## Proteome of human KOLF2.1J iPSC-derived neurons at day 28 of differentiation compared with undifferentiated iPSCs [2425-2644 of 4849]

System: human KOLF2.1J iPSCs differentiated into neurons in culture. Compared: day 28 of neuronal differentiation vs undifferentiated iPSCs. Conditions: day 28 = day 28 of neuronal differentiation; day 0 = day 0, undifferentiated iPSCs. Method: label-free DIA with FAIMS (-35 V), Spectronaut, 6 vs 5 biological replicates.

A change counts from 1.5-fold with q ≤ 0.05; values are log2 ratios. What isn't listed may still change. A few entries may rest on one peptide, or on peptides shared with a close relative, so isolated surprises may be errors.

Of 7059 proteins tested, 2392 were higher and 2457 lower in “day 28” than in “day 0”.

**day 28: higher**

| gene | name | log2 ratio |
| --- | --- | --- |
| CHST8 | Carbohydrate sulfotransferase 8 | +1.9 |
| TUBB | Tubulin beta chain | +1.9 |
| VANGL2 | Vang-like protein 2 | +1.9 |
| COX17 | Cytochrome c oxidase copper chaperone | +1.9 |
| SEMA4D | Semaphorin-4D | +1.9 |
| MTMR3 | Phosphatidylinositol-3,5-bisphosphate 3-phosphatase MTMR3 | +1.8 |
| TMED8 | Protein TMED8 | +1.8 |
| GNAS | Guanine nucleotide-binding protein G(s) subunit alpha isoforms short | +1.8 |
| ABHD10 | Palmitoyl-protein thioesterase ABHD10, mitochondrial | +1.8 |
| PLCL2 | Inactive phospholipase C-like protein 2 | +1.8 |
| DNAJB2 | DnaJ homolog subfamily B member 2 | +1.8 |
| CDC42EP4 | Cdc42 effector protein 4 | +1.8 |
| FBXO44 | F-box only protein 44 | +1.8 |
| CYB5D2 | Neuferricin | +1.8 |
| P4HTM | Transmembrane prolyl 4-hydroxylase | +1.8 |
| STX2 | Syntaxin-2 | +1.8 |
| PRR14L | Protein PRR14L | +1.8 |
| APOO | MICOS complex subunit MIC26 | +1.8 |
| PDE6D | Retinal rod rhodopsin-sensitive cGMP 3',5'-cyclic phosphodiesterase subunit delta | +1.8 |
| HSDL1 | Inactive hydroxysteroid dehydrogenase-like protein 1 | +1.8 |
| FAM83H | Protein FAM83H | +1.8 |
| MAPK8 | Mitogen-activated protein kinase 8 | +1.8 |
| CORO2A | Coronin-2A | +1.8 |
| PHF1 | PHD finger protein 1 | +1.8 |
| PELI2 | E3 ubiquitin-protein ligase pellino homolog 2 | +1.8 |
| KIF3B | Kinesin-like protein KIF3B | +1.8 |
| DOLK | Dolichol kinase | +1.8 |
| ACTR1A | Alpha-centractin | +1.8 |
| RIT1 | GTP-binding protein Rit1 | +1.8 |
| EIPR1 | EARP and GARP complex-interacting protein 1 | +1.8 |
| RAB39B | Ras-related protein Rab-39B | +1.8 |
| ZFYVE26 | Zinc finger FYVE domain-containing protein 26 | +1.8 |
| MAPK10 | Stress-activated protein kinase JNK | +1.8 |
| AMPD2 | AMP deaminase 2 | +1.8 |
| KIF26A | Kinesin-like protein KIF26A | +1.8 |
| FIGNL1 | Fidgetin-like protein 1 | +1.8 |
| SESN2 | Sestrin-2 | +1.8 |
| PIK3C2B | Phosphatidylinositol 4-phosphate 3-kinase C2 domain-containing subunit beta | +1.8 |
| PIK3CD | Phosphatidylinositol 4,5-bisphosphate 3-kinase catalytic subunit delta isoform | +1.8 |
| NT5C2 | Cytosolic purine 5'-nucleotidase | +1.8 |
| RIMS2 | Regulating synaptic membrane exocytosis 2 | +1.8 |
| TLN2 | Talin-2 | +1.8 |
| PGLS | 6-phosphogluconolactonase | +1.8 |
| SIPA1L2 | Signal-induced proliferation-associated 1-like protein 2 | +1.8 |
| DIAPH3 | Protein diaphanous homolog 3 | +1.8 |
| SLC25A11 | Mitochondrial 2-oxoglutarate/malate carrier protein | +1.8 |
| SLC25A22 | Mitochondrial glutamate carrier 1 | +1.8 |
| SLC25A24 | Mitochondrial adenyl nucleotide antiporter SLC25A24 | +1.8 |
| RALGAPA1 | Ral GTPase-activating protein subunit alpha-1 | +1.8 |
| ATP6V1G1 | V-type proton ATPase subunit G 1 | +1.8 |
| POMGNT2 | Protein O-linked-mannose beta-1,4-N-acetylglucosaminyltransferase 2 | +1.8 |
| SNX11 | Sorting nexin-11 | +1.8 |
| VPS13C | Intermembrane lipid transfer protein VPS13C | +1.8 |
| SUN2 | SUN domain-containing protein 2 | +1.8 |
| WRNIP1 | ATPase WRNIP1 | +1.8 |
| D2HGDH | D-2-hydroxyglutarate dehydrogenase, mitochondrial | +1.8 |
| GPC1 | Glypican-1 | +1.8 |
| TMEM59L | Transmembrane protein 59-like | +1.8 |
| HACD3 | Very-long-chain (3R)-3-hydroxyacyl-CoA dehydratase 3 | +1.8 |
| NR2C2 | Nuclear receptor subfamily 2 group C member 2 | +1.8 |
| PRKAB2 | 5'-AMP-activated protein kinase subunit beta-2 | +1.8 |
| TTYH3 | Protein tweety homolog 3 | +1.8 |
| AGRN | Agrin | +1.8 |
| SH2B2 | SH2B adapter protein 2 | +1.8 |
| RNF170 | E3 ubiquitin-protein ligase RNF170 | +1.8 |
| ZNF32 | Zinc finger protein 32 | +1.8 |
| MACROH2A1 | Core histone macro-H2A.1 | +1.8 |
| RFX1 | MHC class II regulatory factor RFX1 | +1.8 |
| NPM1 | Nucleophosmin | +1.8 |
| TCAF1 | TRPM8 channel-associated factor 1 | +1.8 |
| ACP2 | Lysosomal acid phosphatase | +1.8 |
| MTRF1L | Peptide chain release factor 1-like, mitochondrial | +1.8 |
| DHRS7 | Dehydrogenase/reductase SDR family member 7 | +1.8 |
| GAA | Lysosomal alpha-glucosidase | +1.8 |
| STMN3 | Stathmin-3 | +1.8 |
| ARHGEF10L | Rho guanine nucleotide exchange factor 10-like protein | +1.8 |
| RAB12 | Ras-related protein Rab-12 | +1.8 |
| MTCH2 | Mitochondrial carrier homolog 2 | +1.8 |
| CLSTN3 | Calsyntenin-3 | +1.8 |
| HNRNPK | Heterogeneous nuclear ribonucleoprotein K | +1.8 |
| ACO2 | Aconitate hydratase, mitochondrial | +1.8 |
| C8orf82 | UPF0598 protein C8orf82 | +1.8 |
| PLEKHA1 | Pleckstrin homology domain-containing family A member 1 | +1.8 |
| USP12 | Ubiquitin carboxyl-terminal hydrolase 12 | +1.8 |
| FNBP1 | Formin-binding protein 1 | +1.8 |
| ABI2 | Abl interactor 2 | +1.8 |
| SPTAN1 | Spectrin alpha chain, non-erythrocytic 1 | +1.8 |
| PPM1L | Protein phosphatase 1L | +1.8 |
| DCTN6 | Dynactin subunit 6 | +1.8 |
| CCDC22 | Coiled-coil domain-containing protein 22 | +1.8 |
| STIM1 | Stromal interaction molecule 1 | +1.8 |
| CCP110 | Centriolar coiled-coil protein of 110 kDa | +1.7 |
| PRKAG1 | 5'-AMP-activated protein kinase subunit gamma-1 | +1.7 |
| TOLLIP | Toll-interacting protein | +1.7 |
| PPP1R7 | Protein phosphatase 1 regulatory subunit 7 | +1.7 |
| SLC30A9 | Proton-coupled zinc antiporter SLC30A9, mitochondrial | +1.7 |
| SLC12A7 | Solute carrier family 12 member 7 | +1.7 |
| CUL5 | Cullin-5 | +1.7 |
| POU3F2 | POU domain, class 3, transcription factor 2 | +1.7 |
| KDM6A | Lysine-specific demethylase 6A | +1.7 |
| DEF8 | Differentially expressed in FDCP 8 homolog | +1.7 |
| KDM2B | Lysine-specific demethylase 2B | +1.7 |
| TERF2IP | Telomeric repeat-binding factor 2-interacting protein 1 | +1.7 |
| ZC3HAV1L | Zinc finger CCCH-type antiviral protein 1-like | +1.7 |
| RASSF4 | Ras association domain-containing protein 4 | +1.7 |
| CKMT1A | Creatine kinase U-type, mitochondrial | +1.7 |
| ASPHD1 | Aspartate beta-hydroxylase domain-containing protein 1 | +1.7 |
| YKT6 | Synaptobrevin homolog YKT6 | +1.7 |
| AKR1B1 | Aldo-keto reductase family 1 member B1 | +1.7 |
| ARHGAP35 | Rho GTPase-activating protein 35 | +1.7 |

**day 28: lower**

| symbol | name | log2 ratio |
| --- | --- | --- |
| UGDH | UDP-glucose 6-dehydrogenase | -1.5 |
| ZNF277 | Zinc finger protein 277 | -1.5 |
| USP4 | Ubiquitin carboxyl-terminal hydrolase 4 | -1.5 |
| ZFP36L1 | mRNA decay activator protein ZFP36L1 | -1.5 |
| ACAD10 | Acyl-CoA dehydrogenase family member 10 | -1.5 |
| CDK12 | Cyclin-dependent kinase 12 | -1.5 |
| GPBP1L1 | Vasculin-like protein 1 | -1.5 |
| SUPT5H | Transcription elongation factor SPT5 | -1.5 |
| PRR12 | Proline-rich protein 12 | -1.5 |
| GLE1 | mRNA export factor GLE1 | -1.5 |
| SAXO3 | Stabilizer of axonemal microtubules 3 | -1.5 |
| U2AF1 | Splicing factor U2AF 35 kDa subunit | -1.5 |
| NR2C1 | Nuclear receptor subfamily 2 group C member 1 | -1.5 |
| GTPBP10 | GTP-binding protein 10 | -1.5 |
| VWDE | von Willebrand factor D and EGF domains | -1.5 |
| SUMO1 | Small ubiquitin-related modifier 1 | -1.5 |
| MAT2B | Methionine adenosyltransferase 2 subunit beta | -1.5 |
| CNNM3 | Metal transporter CNNM3 | -1.5 |
| CASKIN2 | Caskin-2 | -1.5 |
| HSD17B4 | Peroxisomal multifunctional enzyme type 2 | -1.5 |
| FADS2 | Acyl-CoA 6-desaturase | -1.5 |
| RPS6 | Small ribosomal subunit protein eS6 | -1.5 |
| PPM1G | Protein phosphatase 1G | -1.5 |
| ZNF574 | Zinc finger protein 574 | -1.5 |
| ZDHHC13 | Palmitoyltransferase ZDHHC13 | -1.5 |
| ARHGEF1 | Rho guanine nucleotide exchange factor 1 | -1.5 |
| PPIL2 | RING-type E3 ubiquitin-protein ligase PPIL2 | -1.5 |
| GALNT2 | Polypeptide N-acetylgalactosaminyltransferase 2 | -1.5 |
| SECISBP2 | Selenocysteine insertion sequence-binding protein 2 | -1.5 |
| TRPT1 | tRNA 2'-phosphotransferase 1 | -1.5 |
| RPS26 | Small ribosomal subunit protein eS26 | -1.5 |
| ABCC4 | ATP-binding cassette sub-family C member 4 | -1.5 |
| HOOK2 | Protein Hook homolog 2 | -1.5 |
| RPS3A | Small ribosomal subunit protein eS1 | -1.5 |
| INTS4 | Integrator complex subunit 4 | -1.5 |
| RPS20 | Small ribosomal subunit protein uS10 | -1.5 |
| RCOR2 | REST corepressor 2 | -1.5 |
| RPL11 | Large ribosomal subunit protein uL5 | -1.5 |
| NUP214 | Nuclear pore complex protein Nup214 | -1.5 |
| TTC39C | Tetratricopeptide repeat protein 39C | -1.5 |
| ABRAXAS1 | BRCA1-A complex subunit Abraxas 1 | -1.5 |
| MAP3K4 | Mitogen-activated protein kinase kinase kinase 4 | -1.5 |
| NCOA4 | Nuclear receptor coactivator 4 | -1.5 |
| SYNJ2 | Synaptojanin-2 | -1.5 |
| GOLM1 | Golgi membrane protein 1 | -1.5 |
| ITPK1 | Inositol-tetrakisphosphate 1-kinase | -1.5 |
| KDM4A | Lysine-specific demethylase 4A | -1.5 |
| KLHDC4 | Kelch domain-containing protein 4 | -1.5 |
| ZRANB2 | Zinc finger Ran-binding domain-containing protein 2 | -1.5 |
| ATG14 | Beclin 1-associated autophagy-related key regulator | -1.5 |
| ZC3H4 | Zinc finger CCCH domain-containing protein 4 | -1.5 |
| ZW10 | Centromere/kinetochore protein zw10 homolog | -1.5 |
| INTS15 | Integrator complex subunit 15 | -1.5 |
| ABCF1 | ATP-binding cassette sub-family F member 1 | -1.5 |
| SNRPA1 | U2 small nuclear ribonucleoprotein A' | -1.5 |
| PRMT7 | Protein arginine N-methyltransferase 7 | -1.5 |
| PPP4R3A | Serine/threonine-protein phosphatase 4 regulatory subunit 3A | -1.5 |
| ZNF598 | E3 ubiquitin-protein ligase ZNF598 | -1.5 |
| CDK6 | Cyclin-dependent kinase 6 | -1.5 |
| THUMPD3 | tRNA (guanine(6)-N(2))-methyltransferase THUMP3 | -1.5 |
| FBL | rRNA 2'-O-methyltransferase fibrillarin | -1.5 |
| MAPK9 | Mitogen-activated protein kinase 9 | -1.5 |
| L3MBTL3 | Lethal(3)malignant brain tumor-like protein 3 | -1.5 |
| HAUS3 | HAUS augmin-like complex subunit 3 | -1.5 |
| SEMA3A | Semaphorin-3A | -1.5 |
| YPEL5 | Protein yippee-like 5 | -1.5 |
| NAA50 | N-alpha-acetyltransferase 50 | -1.5 |
| MIPEP | Mitochondrial intermediate peptidase | -1.5 |
| INTS3 | Integrator complex subunit 3 | -1.4 |
| NIPBL | Nipped-B-like protein | -1.4 |
| RBM19 | Probable RNA-binding protein 19 | -1.4 |
| PTK7 | Inactive tyrosine-protein kinase 7 | -1.4 |
| MFGE8 | Lactadherin | -1.4 |
| C3orf38 | Uncharacterized protein C3orf38 | -1.4 |
| UBE2H | Ubiquitin-conjugating enzyme E2 H | -1.4 |
| CC2D1B | Coiled-coil and C2 domain-containing protein 1B | -1.4 |
| STAU1 | Double-stranded RNA-binding protein Staufen homolog 1 | -1.4 |
| ALDH18A1 | Delta-1-pyrroline-5-carboxylate synthase | -1.4 |
| YEATS2 | YEATS domain-containing protein 2 | -1.4 |
| FAM50A | Protein FAM50A | -1.4 |
| ADAM17 | Disintegrin and metalloproteinase domain-containing protein 17 | -1.4 |
| PATL1 | Protein PAT1 homolog 1 | -1.4 |
| HSP90AB1 | Heat shock protein HSP 90-beta | -1.4 |
| SRRM2 | Serine/arginine repetitive matrix protein 2 | -1.4 |
| EIF3H | Eukaryotic translation initiation factor 3 subunit H | -1.4 |
| CELF1 | CUGBP Elav-like family member 1 | -1.4 |
| XPO6 | Exportin-6 | -1.4 |
| MTG2 | Mitochondrial ribosome-associated GTPase 2 | -1.4 |
| SLC29A1 | Equilibrative nucleoside transporter 1 | -1.4 |
| SURF2 | Surfeit locus protein 2 | -1.4 |
| KCTD7 | BTB/POZ domain-containing protein KCTD7 | -1.4 |
| PNKP | Bifunctional polynucleotide phosphatase/kinase | -1.4 |
| POLR3H | DNA-directed RNA polymerase III subunit RPC8 | -1.4 |
| KBTBD7 | Kelch repeat and BTB domain-containing protein 7 | -1.4 |
| HDLBP | Vigilin | -1.4 |
| ACTR5 | Actin-related protein 5 | -1.4 |
| NELFA | Negative elongation factor A | -1.4 |
| ZFC3H1 | Zinc finger C3H1 domain-containing protein | -1.4 |
| INTS7 | Integrator complex subunit 7 | -1.4 |
| IMPDH2 | Inosine-5'-monophosphate dehydrogenase 2 | -1.4 |
| POLR1C | DNA-directed RNA polymerases I and III subunit RPAC1 | -1.4 |
| SEC23IP | SEC23-interacting protein | -1.4 |
| C5orf22 | UPF0489 protein C5orf22 | -1.4 |
| PPAT | Amidophosphoribosyltransferase | -1.4 |
| KIAA2013 | Uncharacterized protein KIAA2013 | -1.4 |
| DHX40 | Probable ATP-dependent RNA helicase DHX40 | -1.4 |
| NUP35 | Nucleoporin NUP35 | -1.4 |
| ABCE1 | ATP-binding cassette sub-family E member 1 | -1.4 |
| RBM3 | RNA-binding protein 3 | -1.4 |
| PGM2 | Phosphopentomutase | -1.4 |